## VIT_18s0001g12390 (Glucan endo-1,3-beta-D-glucosidase), Vitis vinifera

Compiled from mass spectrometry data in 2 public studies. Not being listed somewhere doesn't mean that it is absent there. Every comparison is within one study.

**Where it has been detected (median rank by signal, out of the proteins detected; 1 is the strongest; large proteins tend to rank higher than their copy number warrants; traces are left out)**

  leaf petiole (Vitis vinifera with Grapevine red blotch virus) | rank 320 of 4000 (1 study)
  leaf petiole | rank 490 of 3900 (1 study)

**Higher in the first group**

  veraison vs pre-veraison — berry mesocarp of Niagara Rosada grapevine — 3x (n=3)
  post-veraison vs pre-veraison — berry mesocarp of Niagara Rosada grapevine — 6.4x (n=3)
  post-veraison vs veraison — berry mesocarp of Niagara Rosada grapevine — 2x (n=3)